## LOC106607585 Ezrin-like in Salmo salar

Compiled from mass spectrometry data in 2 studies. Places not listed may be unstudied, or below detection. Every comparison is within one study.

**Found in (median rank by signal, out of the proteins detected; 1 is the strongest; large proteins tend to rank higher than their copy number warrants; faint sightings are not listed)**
skin mucus; rank 160 of 860 (1 study)
pituitary gland; rank 1300 of 9400 (1 study)
medulla oblongata; rank 2900 of 9100 (1 study)
telencephalon; rank 3500 of 9700 (1 study)
optic tectum; rank 3600 of 9400 (1 study)
cerebellum; rank 3800 of 9300 (1 study)